Ccdc115 – Coiled-coil domain containing 115 in Rattus norvegicus

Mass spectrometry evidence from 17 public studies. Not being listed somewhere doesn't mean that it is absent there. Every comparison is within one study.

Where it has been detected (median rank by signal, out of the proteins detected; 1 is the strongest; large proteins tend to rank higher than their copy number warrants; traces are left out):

• cultured neuronal cells	#2500 of 6300 (1 study)
• NR8383 cells	#2900 of 6000 (1 study)
• spinal cord	#3200 of 6900 (2 studies, 2100 to 4200)
• cardiomyocytes	#2700 of 4000 (1 study)
• cerebellar white matter	#3200 of 4900 (1 study)
• cerebellum molecular layer	#3500 of 5100 (1 study)
• heart	#4000 of 6500 (2 studies, 3800 to 4300)
• glomerulus	#3900 of 6200 (1 study)
• testis	#3800 of 5600 (1 study)
• INS-1E cells	#5200 of 10000 (1 study)
• neurointermediate lobe of pituitary	#4700 of 7800 (1 study)
• hippocampus	#5100 of 8500 (2 studies, 4900 to 5200)
• bone marrow mesenchymal stromal cells	#4800 of 7300 (1 study)

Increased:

• angiotumoroid (tumor cells plus microvascular fragments) vs tumor cell spheroid — angiotumoroids of primary rat breast tumor cells co-cultured with adipose-derived microvascular fragments in low-attachment culture vs spheroids of primary rat breast tumor cells grown in low-attachment culture — 1.6-fold (n=4)
• angiotumoroid (tumor cells plus microvascular fragments) vs microvascular fragment spheroid — angiotumoroids of primary rat breast tumor cells co-cultured with adipose-derived microvascular fragments in low-attachment culture vs spheroids of rat adipose-derived microvascular fragments grown in low-attachment culture — 1.6-fold (n=4)

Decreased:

• 3 days of differentiation vs undifferentiated myoblasts — membrane-enriched fraction of rat L6 myoblast cell line differentiated into myotubes — 1.5-fold (n=3)
• 7-day myotubes vs undifferentiated myoblasts — membrane-enriched fraction of rat L6 myoblast cell line differentiated into myotubes — 1.5-fold (n=3)

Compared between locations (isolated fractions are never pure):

• nucleus vs total lysate — Rattus norvegicus INS-1E cells — 7.2-fold lower (n=3)